# Pleckstrin homology (PH) domain-containing protein (DL4605C) in Arabidopsis thaliana

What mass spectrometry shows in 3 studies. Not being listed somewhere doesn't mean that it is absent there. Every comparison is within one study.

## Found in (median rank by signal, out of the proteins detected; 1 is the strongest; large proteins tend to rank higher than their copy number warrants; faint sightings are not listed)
- seed  #2200 of 7800 (1 study)

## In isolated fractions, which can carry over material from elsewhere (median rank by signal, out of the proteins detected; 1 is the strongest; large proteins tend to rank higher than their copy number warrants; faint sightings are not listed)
- seed, polysomes  #500 of 5300 (1 study)
- inflorescence, nuclei-enriched extract  #550 of 3200 (1 study)
- seed, monosomes  #770 of 6300 (1 study)